## SNRPF, Sm protein F, Gallus gallus [A0A1L1RSB5]

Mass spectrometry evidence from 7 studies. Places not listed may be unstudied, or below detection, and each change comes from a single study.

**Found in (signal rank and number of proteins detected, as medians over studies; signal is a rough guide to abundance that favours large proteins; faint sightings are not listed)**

* brain; rank 920 of 6300 (1 study)
* DT40 cells; rank 800 of 4100 (1 study)
* midbrain; rank 960 of 5800 (1 study)
* chondrogenic micromass culture; rank 1700 of 5900 (1 study)
* liver; rank 1500 of 3300 (2 studies, 610 to 2300)

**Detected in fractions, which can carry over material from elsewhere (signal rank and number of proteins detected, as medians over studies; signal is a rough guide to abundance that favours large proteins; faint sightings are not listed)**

* DT40 cells, chromatin; rank 880 of 5700 (1 study)

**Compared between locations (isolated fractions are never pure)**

* migrasomes (collagen) vs cell body [Gallus gallus embryo cells]: 1.9× lower (n=3)